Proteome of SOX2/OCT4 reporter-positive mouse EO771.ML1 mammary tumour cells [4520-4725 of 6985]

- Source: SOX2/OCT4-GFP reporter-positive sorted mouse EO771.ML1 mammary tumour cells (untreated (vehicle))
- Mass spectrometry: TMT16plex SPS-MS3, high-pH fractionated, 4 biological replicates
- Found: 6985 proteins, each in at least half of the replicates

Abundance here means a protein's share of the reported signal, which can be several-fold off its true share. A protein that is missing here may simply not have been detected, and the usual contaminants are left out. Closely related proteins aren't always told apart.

4520. Ndnl2, MFLJ00211 protein [Q6KAQ0]; 45 ppm
4521. Cpsf3l, Integrator complex subunit 11 [A8Y5J3]; 45 ppm
4522. Fads1, Acyl-CoA (8-3)-desaturase [Q920L1]; 45 ppm
4523. Ciao3, Cytosolic iron-sulfur assembly component 3 [Q7TMW6]; 45 ppm
4524. Bsdc1, BSD domain-containing protein 1 [Q80Y55]; 45 ppm
4525. Mcur1, Mitochondrial calcium uniporter regulator 1 [Q9CXD6]; 45 ppm
4526. Kansl1, KAT8 regulatory NSL complex subunit 1 [Q80TG1]; 45 ppm
4527. Pwwp3a, PWWP domain-containing DNA repair factor 3A [Q6DID5]; 45 ppm
4528. Fut8, Alpha-(1,6)-fucosyltransferase [Q9WTS2]; 45 ppm
4529. Xrcc6, X-ray repair cross-complementing protein 6 [A0A0R4J187]; 45 ppm
4530. Gusb, Beta-glucuronidase [P12265]; 45 ppm
4531. Eml3, Echinoderm microtubule-associated protein-like 3 [Q8VC03]; 45 ppm
4532. Trit1, tRNA dimethylallyltransferase [Q80UN9]; 45 ppm
4533. Ap5m1, AP-5 complex subunit mu-1 [A0A2I3BPF2]; 45 ppm
4534. Desi1, Desumoylating isopeptidase 1 [Q9CQT7]; 45 ppm
4535. Ccl2, C-C motif chemokine [Q3U5S8]; 45 ppm
4536. Psd4, PH and SEC7 domain-containing protein 4 [Q8BLR5]; 45 ppm
4537. Ino80, Chromatin-remodeling ATPase INO80 [Q6ZPV2]; 45 ppm
4538. Pdcd4, Programmed cell death protein 4 [Q61823]; 45 ppm
4539. AI607873, Interferon-activated gene 207 [E9Q3L4]; 45 ppm
4540. Etnk1, Ethanolamine kinase 1 [Q9D4V0]; 45 ppm
4541. Kat8, Histone acetyltransferase KAT8 [Q9D1P2]; 45 ppm
4542. Twnk, Twinkle mtDNA helicase [Q8CIW5]; 45 ppm
4543. Nupl1, MKIAA0410 protein [Q6ZQC2]; 45 ppm
4544. Mrpl24, Large ribosomal subunit protein uL24m [Q9CQ06]; 45 ppm
4545. Pank4, 4'-phosphopantetheine phosphatase [Q80YV4]; 45 ppm
4546. Rer1, Protein RER1 [Q9CQU3]; 45 ppm
4547. Vamp3, Vesicle-associated membrane protein 3 [P63024]; 45 ppm
4548. Srsf11, Serine/arginine-rich-splicing factor 11 [F6RDI8]; 45 ppm
4549. Msmo1, Methylsterol monooxygenase 1 [Q9CRA4]; 45 ppm
4550. Dus1l, tRNA-dihydrouridine(16/17) synthase [NAD(P)(+)]-like [Q8C2P3]; 45 ppm
4551. Tmem176a, Transmembrane protein 176A [Q9DCS1]; 45 ppm
4552. Hook2, Calponin-homology (CH) domain-containing protein [Q3UWV9]; 45 ppm
4553. Lin7c, Protein lin-7 homolog C [O88952]; 45 ppm
4554. Nudt2, Nudix hydrolase domain-containing protein [Q3V1C8]; 45 ppm
4555. Cdca3, Cell division cycle-associated protein 3 [Q99M54]; 45 ppm
4556. Cdh13, Cadherin 13 [Q8VDK4]; 45 ppm
4557. Bicd1, Protein bicaudal D homolog 1 [Q8BR07]; 45 ppm
4558. Rmnd5a, E3 ubiquitin-protein ligase RMND5A [Q80YQ8]; 45 ppm
4559. Naa30, N-alpha-acetyltransferase 30 [Q8CES0]; 45 ppm
4560. A630001G21Rik, MCG8524, isoform CRA_c [Q8C9T1]; 45 ppm
4561. Nsun4, 5-cytosine rRNA methyltransferase NSUN4 [Q9CZ57]; 45 ppm
4562. Apoo, MICOS complex subunit Mic26 [Q9DCZ4]; 45 ppm
4563. Acot13, Acyl-coenzyme A thioesterase 13 [Q9CQR4]; 44 ppm
4564. Mrpl4, Large ribosomal subunit protein uL4m [Q9DCU6]; 44 ppm
4565. Use1, Vesicle transport protein USE1 [E9Q496]; 44 ppm
4566. Rpap1, RNA polymerase II-associated protein 1 [Q80TE0]; 44 ppm
4567. Ccdc21, Centrosomal protein of 85 kDa [A2A9K3]; 44 ppm
4568. Ginm1, Glycoprotein integral membrane protein 1 [Q3UN36]; 44 ppm
4569. Cdc37l1, Hsp90 co-chaperone Cdc37-like 1 [Q9CZP7]; 44 ppm
4570. Hacd2, Very-long-chain (3R)-3-hydroxyacyl-CoA dehydratase 2 [Q9D3B1]; 44 ppm
4571. Haus2, HAUS augmin-like complex subunit 2 [Q9CQS9]; 44 ppm
4572. Ncbp2, Nuclear cap-binding protein subunit 2 [Q9CQ49]; 44 ppm
4573. Aven, Aven protein [Q496R6]; 44 ppm
4574. Tbp, TATA box binding protein, isoform CRA_a [Q6RI65]; 44 ppm
4575. Taok2, Serine/threonine-protein kinase TAO2 [Q6ZQ29]; 44 ppm
4576. Mapkap1, Target of rapamycin complex 2 subunit MAPKAP1 [Q8BKH7]; 44 ppm
4577. Eci2, Enoyl-CoA delta isomerase 2 [Q9WUR2]; 44 ppm
4578. Tor1a, Torsin-1A [Q9ER39]; 44 ppm
4579. Med13, Mediator of RNA polymerase II transcription subunit 13 [Q5SWW4]; 44 ppm
4580. Epg5, Ectopic P granules protein 5 homolog [Q80TA9]; 44 ppm
4581. Slfn3, Schlafen family member 3 [A0A1G5SLK1]; 44 ppm
4582. Ptms, Ptms protein [Q66JR8]; 44 ppm
4583. Taf6l, TAF6-like RNA polymerase II p300/CBP-associated factor-associated factor 65 kDa subunit 6L [Q8R2K4]; 44 ppm
4584. Sp110, Sp110 nuclear body protein [Q8BVK9]; 44 ppm
4585. Ppp3r1, Calcineurin subunit B type 1 [Q63810]; 44 ppm
4586. Cyr61, Cysteine rich protein 61 [Q3TX21]; 44 ppm
4587. Sppl2b, Signal peptide peptidase-like 2B [Q3TD49]; 44 ppm
4588. Mfap3, Microfibril-associated glycoprotein 3 [Q922T2]; 44 ppm
4589. Camk1, Calcium/calmodulin-dependent protein kinase I [Q3UY68]; 44 ppm
4590. Tmem41b, Transmembrane protein 41B [Q8K1A5]; 44 ppm
4591. Ift22, Intraflagellar transport protein 22 homolog [Q9DAI2]; 44 ppm
4592. ND4, NADH-ubiquinone oxidoreductase chain 4 [A0A023J654]; 44 ppm
4593. Vps37c, Vacuolar protein sorting-associated protein 37C [Q8R105]; 44 ppm
4594. Smad5, Mothers against decapentaplegic homolog 5 [P97454]; 44 ppm
4595. Vma22, Vacuolar ATPase assembly protein VMA22 [Q8VE99]; 44 ppm
4596. Lzic, Protein LZIC [Q8K3C3]; 44 ppm
4597. Rpgrip1l, Protein fantom [Q8CG73]; 44 ppm
4598. Ubl7, Ubiquitin-like 7 (Bone marrow stromal cell-derived) [Q52L66]; 44 ppm
4599. Rsrc1, Serine/Arginine-related protein 53 [Q3TGY1]; 44 ppm
4600. Hif1an, Hypoxia-inducible factor 1-alpha inhibitor [Q8BLR9]; 44 ppm
4601. Xrcc4, DNA repair protein XRCC4 [A0A0R4J024]; 44 ppm
4602. Depdc7, DEP domain-containing protein 7 [Q91WS7]; 44 ppm
4603. Trappc2l, Trafficking protein particle complex subunit 2-like protein [Q9JME7]; 44 ppm
4604. Pls1, Plastin-1 [Q3V0K9]; 44 ppm
4605. Iqce, IQ domain-containing protein E [Q6PCQ0]; 44 ppm
4606. Nfkbib, IkBb1 [Q80WN1]; 44 ppm
4607. Rilpl1, RILP-like protein 1 [Q9JJC6]; 44 ppm
4608. R3hcc1, R3H and coiled-coil domain-containing protein 1 [Q8BSI6]; 44 ppm
4609. Phf21a, PHD finger protein 21A [E9PV92]; 44 ppm
4610. Tmem168, Transmembrane protein 168 [Q91VX9]; 44 ppm
4611. Tsr2, Pre-rRNA-processing protein TSR2 homolog [H7BWY8]; 44 ppm
4612. Hira, Protein HIRA [Q61666]; 44 ppm
4613. H1-1, Histone H1.1 [P43275]; 44 ppm
4614. Srsf10, RRM domain-containing protein [Q3UDH7]; 43 ppm
4615. Tpcn1, Uncharacterized protein [Q3UV38]; 43 ppm
4616. Zc3h7a, C3H1-type domain-containing protein [Q3UBH9]; 43 ppm
4617. Mtmr6, Phosphatidylinositol-3,5-bisphosphate 3-phosphatase MTMR6 [Q8VE11]; 43 ppm
4618. Septin5, Septin-5 [Q9Z2Q6]; 43 ppm
4619. Plbd2, Putative phospholipase B-like 2 [Q3TCN2]; 43 ppm
4620. Cav2, Caveolin-2 [Q9WVC3]; 43 ppm
4621. Ints10, Integrator complex subunit 10 [Q8K2A7]; 43 ppm
4622. Ube4a, Ube4a protein [I6L960]; 43 ppm
4623. Zfyve19, Abscission/NoCut checkpoint regulator [Q9DAZ9]; 43 ppm
4624. Eaf1, ELL-associated factor 1 [Q9D4C5]; 43 ppm
4625. Tma7-ps, Coiled-coil domain containing 72 [Q14A47]; 43 ppm
4626. Mfsd10, Major facilitator superfamily domain-containing protein 10 [Q9D2V8]; 43 ppm
4627. Large, Like-glycosyltransferase [Q059X9]; 43 ppm
4628. Fbxo5, F-box only protein 5 [Q7TSG3]; 43 ppm
4629. Cln5, Ceroid-lipofuscinosis, neuronal 5 [B2RUP8]; 43 ppm
4630. Irf3, IRF tryptophan pentad repeat domain-containing protein [Q3UJM9]; 43 ppm
4631. Mindy2, Ubiquitin carboxyl-terminal hydrolase MINDY-2 [Q6PDI6]; 43 ppm
4632. Eef2k, Eukaryotic elongation factor 2 kinase [Q8CEC8]; 43 ppm
4633. Ndufaf5, Arginine-hydroxylase NDUFAF5, mitochondrial [A2APY7]; 43 ppm
4634. 3110040N11Rik, UPF0235 protein C15orf40 homolog [Q9CRC3]; 43 ppm
4635. Tmem263, Transmembrane protein 263 [Q9DAM7]; 43 ppm
4636. Emilin1, Uncharacterized protein [Q3UUU0]; 43 ppm
4637. Dusp3, Dual specificity protein phosphatase [B1AQF4]; 43 ppm
4638. Oxsm, 3-oxoacyl-[acyl-carrier-protein] synthase, mitochondrial [Q148P2]; 43 ppm
4639. Traf1, TNF receptor-associated factor 1 [P39428]; 43 ppm
4640. Rnf114, E3 ubiquitin-protein ligase RNF114 [Q9ET26]; 43 ppm
4641. Llph, Protein LLP homolog [Q9D945]; 43 ppm
4642. Vamp7, Vesicle-associated membrane protein 7 [P70280]; 43 ppm
4643. Lrrc57, Uncharacterized protein [Q9CSK4]; 43 ppm
4644. Clp1, Polyribonucleotide 5'-hydroxyl-kinase Clp1 [Q99LI9]; 43 ppm
4645. 8030462N17Rik, RIKEN cDNA 8030462N17 gene [Q0VAW6]; 43 ppm
4646. Rab19, Ras-related protein Rab-19 [P35294]; 43 ppm
4647. Slc25a15, Solute carrier family 25 (Mitochondrial carrier ornithine transporter), member 15, isoform CRA_b [Q543E2]; 43 ppm
4648. Ttll4, Tubulin monoglutamylase TTLL4 [Q80UG8]; 43 ppm
4649. Acad8, Isobutyryl-CoA dehydrogenase, mitochondrial [D3YTT4]; 43 ppm
4650. Tle4, Uncharacterized protein [Q3UY41]; 43 ppm
4651. Vrk2, Serine/threonine-protein kinase VRK2 [Q8BN21]; 43 ppm
4652. Emg1, EMG1 nucleolar protein homolog (S. cerevisiae), isoform CRA_a [Q542P8]; 43 ppm
4653. Timm9, Mitochondrial import inner membrane translocase subunit Tim9 [Q9WV98]; 43 ppm
4654. Vkorc1l1, Vitamin K epoxide reductase complex subunit 1-like protein 1 [Q6TEK5]; 43 ppm
4655. Yju2, Splicing factor YJU2 [Q9D6J3]; 43 ppm
4656. Commd8, COMM domain containing 8 [Q4QQP1]; 43 ppm
4657. Pkp4, Plakophilin-4 [A2AS45]; 43 ppm
4658. Eef1akmt4, EEF1A lysine methyltransferase 4 [P0DPE0]; 43 ppm
4659. Crocc, Rootletin [Q8CJ40]; 43 ppm
4660. Serpine1, Plasminogen activator inhibitor 1 [G5E899]; 43 ppm
4661. Bak1, Bcl-2 homologous antagonist/killer [O08734]; 43 ppm
4662. Coq3, Ubiquinone biosynthesis O-methyltransferase, mitochondrial [Q3UQM8]; 43 ppm
4663. Map3k2, Mitogen-activated protein kinase kinase kinase 2 [G5E8L8]; 43 ppm
4664. Selenot, Thioredoxin reductase-like selenoprotein T [P62342]; 43 ppm
4665. Maip1, m-AAA protease-interacting protein 1, mitochondrial [Q8BHE8]; 43 ppm
4666. Ing2, Inhibitor of growth protein 2 [Q9ESK4]; 43 ppm
4667. Cibar1, CBY1-interacting BAR domain-containing protein 1 [Q8BP22]; 43 ppm
4668. Ube2d2a, E2 ubiquitin-conjugating enzyme [Q3UT95]; 43 ppm
4669. Rps19bp1, Active regulator of SIRT1 [Q8C6B9]; 43 ppm
4670. Kdm5a, Lysine-specific demethylase 5A [Q3UXZ9]; 43 ppm
4671. Actr5, Actin-related protein 5 [A0A0A0MQ89]; 43 ppm
4672. Sfxn2, Sidoreflexin [Q3UC14]; 43 ppm
4673. Pmm1, Phosphomannomutase 1 [O35621]; 43 ppm
4674. Ezh1, Histone-lysine N-methyltransferase EZH1 [A0A0R4J1C0]; 43 ppm
4675. Mcm10, Protein MCM10 homolog [Q0VBD2]; 43 ppm
4676. Phf19, PHD finger protein 19 [Q9CXG9]; 42 ppm
4677. Ankib1, RBR-type E3 ubiquitin transferase [B2RX15]; 42 ppm
4678. Pfkfb3, 6-phosphofructo-2-kinase/fructose-2, 6-biphosphatase 3 splice variant 2 [A7UAK5]; 42 ppm
4679. Tmem259, Membralin [Q8CIV2]; 42 ppm
4680. Msra, Mitochondrial peptide methionine sulfoxide reductase [Q9D6Y7]; 42 ppm
4681. Gosr2, Golgi SNAP receptor complex member 2 [A2A9I0]; 42 ppm
4682. Acyp1, Acylphosphatase [E9QJT5]; 42 ppm
4683. Pnkd, Probable thioesterase PNKD [Q69ZP3]; 42 ppm
4684. Slc25a1, Tricarboxylate transport protein, mitochondrial [Q8JZU2]; 42 ppm
4685. Pstpip1, Proline-serine-threonine phosphatase-interacting protein 1 [A0A0R4J0P5]; 42 ppm
4686. Clk3, Dual specificity protein kinase CLK3 [O35492]; 42 ppm
4687. Hexa, Beta-hexosaminidase [Q3TKF6]; 42 ppm
4688. Ccnl2, Cyclin-L2 [Q9JJA7]; 42 ppm
4689. Cetn2, Centrin-2 [Q9R1K9]; 42 ppm
4690. Slf2, SMC5-SMC6 complex localization factor protein 2 [Q6P9P0]; 42 ppm
4691. Pcmt1, Protein-L-isoaspartate O-methyltransferase [E0CYV0]; 42 ppm
4692. Med29, Mediator of RNA polymerase II transcription subunit 29 [Q9DB91]; 42 ppm
4693. Erg28, Ergosterol biosynthetic protein 28 homolog [Q9ERY9]; 42 ppm
4694. Alkbh5, RNA demethylase ALKBH5 [Q3TSG4]; 42 ppm
4695. Mrpl57, Large ribosomal subunit protein mL63 [Q9CQF8]; 42 ppm
4696. Ppp2r5e, Serine/threonine-protein phosphatase 2A 56 kDa regulatory subunit epsilon isoform [Q61151]; 42 ppm
4697. Rab3d, RAB3D, member RAS oncogene family, isoform CRA_a [Q543Q4]; 42 ppm
4698. Nudt21, Cleavage and polyadenylation specificity factor subunit 5 [Q9CQF3]; 42 ppm
4699. Yipf1, Protein YIPF [A2A8S2]; 42 ppm
4700. Maged1, MAGE domain-containing protein [Q3UIL5]; 42 ppm
4701. Fat1, FAT atypical cadherin 1 [A0A1L1SQU7]; 42 ppm
4702. Chchd4, Mitochondrial intermembrane space import and assembly protein 40 [Q8VEA4]; 42 ppm
4703. Spg21, Spastic paraplegia 21 homolog (Human) [A2RT57]; 42 ppm
4704. Steap2, Metalloreductase STEAP2 [D3Z1C4]; 42 ppm
4705. Nfil3, Nuclear factor interleukin-3-regulated protein [O08750]; 42 ppm
4706. Myadm, Myadm protein [Q0VE46]; 42 ppm
4707. Sirt1, Sir2alpha [Q53Z05]; 42 ppm
4708. Ndufaf3, NADH dehydrogenase [ubiquinone] 1 alpha subcomplex assembly factor 3 [Q9JKL4]; 42 ppm
4709. Flad1, FAD synthase [Q8R123]; 42 ppm
4710. Luzp4, Leucine zipper protein 4 [L7N278]; 42 ppm
4711. Lmf1, Lipase maturation factor 1 [Q3U3R4]; 42 ppm
4712. Phf5a, PHD finger-like domain-containing protein 5A [P83870]; 42 ppm
4713. Ptges, Uncharacterized protein [Q3UDM3]; 42 ppm
4714. Ciz1, CDKN1A interacting zinc finger protein 1, isoform CRA_d [A2AN61]; 42 ppm
4715. Zdhhc5, Palmitoyltransferase ZDHHC5 [Q8VDZ4]; 42 ppm
4716. Dhrs4, Uncharacterized protein [Q3UIB5]; 42 ppm
4717. Gramd4, GRAM domain-containing protein 4 [Q8CB44]; 42 ppm
4718. Nufip1, FMR1-interacting protein NUFIP1 [Q9QXX8]; 42 ppm
4719. 3110003A17Rik, Costars family protein ABRACL [E9QMV2]; 42 ppm
4720. Gmppb, Mannose-1-phosphate guanylyltransferase catalytic subunit beta [Q8BTZ7]; 42 ppm
4721. I830012O16Rik, Interferon-induced protein with tetratricopeptide repeats 3B [E9PV48]; 42 ppm
4722. Bicra, BRD4-interacting chromatin-remodeling complex-associated protein [F8VPZ9]; 42 ppm
4723. Rtn3, Reticulon-3 [Q9ES97]; 41 ppm
4724. Ntpcr, Cancer-related nucleoside-triphosphatase homolog [Q9CQA9]; 41 ppm
4725. Elmo2, Engulfment and cell motility protein 2 [Q8BHL5]; 41 ppm